== Srsf4 (Serine and arginine rich splicing factor 4), Rattus norvegicus ==

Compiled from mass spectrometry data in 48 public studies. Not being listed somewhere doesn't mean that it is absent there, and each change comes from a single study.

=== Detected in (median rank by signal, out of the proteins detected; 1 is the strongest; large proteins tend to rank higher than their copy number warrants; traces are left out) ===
• INS-1E cells; no. 360 of 10000 (1 study)
• INS-1 cells; no. 460 of 5000 (1 study)
• cultured neuronal cells; no. 600 of 6300 (1 study)
• R28 cells; no. 570 of 4200 (1 study)
• cortical neurons; no. 610 of 4700 (1 study)
• visual cortex; no. 550 of 1900 (1 study)
• trigeminal ganglion; no. 1200 of 4800 (1 study)
• glomerulus; no. 1500 of 6200 (1 study)
• bone marrow mesenchymal stromal cells; no. 1700 of 7300 (1 study)
• testis; no. 1400 of 4400 (2 studies, 450 to 2300)
• ependymal cells; no. 720 of 1100 (1 study)
• lung; no. 1900 of 7600 (2 studies, 1800 to 2000)
• right atrium; no. 1700 of 5700 (1 study)
• hippocampus; no. 1700 of 5600 (5 studies, 880 to 2200)
• nucleus accumbens; no. 1800 of 5900 (2 studies, 1700 to 1800)
• medial prefrontal cortex; no. 1600 of 4500 (1 study)
• cardiomyocytes; no. 1600 of 4700 (2 studies, 1400 to 1800)
• left atrium; no. 1800 of 5600 (1 study)
• heart left ventricle; no. 1500 of 3600 (2 studies, 1100 to 1900)
• brain; no. 1900 of 5400 (2 studies, 950 to 2900)
• left ventricle; no. 1900 of 5400 (1 study)
• cerebellum molecular layer; no. 1900 of 5100 (1 study)
• right ventricle; no. 2000 of 5300 (1 study)
• heart; no. 2000 of 5500 (4 studies, 1200 to 4300)
• heart primordium; no. 2400 of 7200 (1 study)
• primitive heart tube; no. 2500 of 7100 (1 study)
• kidney tubules; no. 2300 of 5900 (1 study)
• thymus; no. 2100 of 3800 (1 study)
• liver; no. 2100 of 3900 (6 studies, 690 to 3600)
• atrial cardiomyocytes; no. 2300 of 4400 (1 study)
• neurointermediate lobe of pituitary; no. 3100 of 7400 (2 studies, 2300 to 3800)
• kidney; no. 3000 of 6200 (4 studies, 760 to 4000)
• cerebellar white matter; no. 2700 of 4900 (1 study)
• neocortex; no. 2200 of 3300 (1 study)
• NR8383 cells; no. 3200 of 6000 (1 study)
• medial amygdala; no. 2800 of 4500 (1 study)

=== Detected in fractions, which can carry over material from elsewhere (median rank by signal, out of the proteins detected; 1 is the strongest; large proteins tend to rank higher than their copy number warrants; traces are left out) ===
• INS-1E cells, nucleus; no. 65 of 9300 (1 study)
• forebrain, nucleus; no. 250 of 850 (1 study)
• liver, microsomes; no. 900 of 5400 (1 study)
• INS-1E cells, membranes; no. 1300 of 9300 (1 study)

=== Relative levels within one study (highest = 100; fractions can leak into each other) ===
• lung 100, testis 89, kidney 58, skeletal muscle 45
• fractions of INS-1E cells: nucleus 100, whole 13, membranes 3, cytoplasm 1

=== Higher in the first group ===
• 7-day myotubes vs undifferentiated myoblasts — membrane-enriched fraction of rat L6 myoblast cell line differentiated into myotubes — 1.3-fold (n=3)

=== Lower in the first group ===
• angiotumoroid (tumor cells plus microvascular fragments) vs microvascular fragment spheroid — angiotumoroids of primary rat breast tumor cells co-cultured with adipose-derived microvascular fragments in low-attachment culture vs spheroids of rat adipose-derived microvascular fragments grown in low-attachment culture — 3.8-fold (n=4)

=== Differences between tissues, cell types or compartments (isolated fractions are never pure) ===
• cytoplasm vs total lysate — Rattus norvegicus INS-1E cells — 22-fold lower (n=3)
• membrane fraction vs total lysate — Rattus norvegicus INS-1E cells — 5.6-fold lower (n=3)
• nucleus vs total lysate — Rattus norvegicus INS-1E cells — 7-fold higher (n=3)
• tubules vs glomeruli, after ex vivo perifusion — Rattus norvegicus — 1.9-fold lower (n=3)
• lung vs kidney — Rattus norvegicus — 1.6-fold higher (n=4)

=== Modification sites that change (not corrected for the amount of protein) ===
• S251 phosphorylation (G3V798): aripiprazole vs untreated — differentiated rat L6 myotubes — 32-fold lower (n=4)
• S289 phosphorylation (G3V798): hyperosmotic stress vs untreated — differentiated rat L6 myotubes — 2.5-fold lower (n=3)
• S299 and/or S301 and/or S303 phosphorylation (G3V798): hyperosmotic stress vs untreated — differentiated rat L6 myotubes — 22-fold lower (n=3)
• S400 phosphorylation (G3V798): DNP vs untreated — differentiated rat L6 myotubes — quantified only in DNP (n=4)
• S427 phosphorylation (G3V798): hyperosmotic stress vs untreated — differentiated rat L6 myotubes — 1.7-fold higher (n=3)